**PCOLCE (Procollagen C-endopeptidase enhancer) in Felis catus**

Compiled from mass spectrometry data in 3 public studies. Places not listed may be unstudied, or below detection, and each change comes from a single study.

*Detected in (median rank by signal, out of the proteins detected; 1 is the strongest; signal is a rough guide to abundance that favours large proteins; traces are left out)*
• blood serum  rank 100 of 1600 (1 study)
• connective tissue  rank 250 of 1800 (1 study)
• urine  rank 120 of 200 (1 study)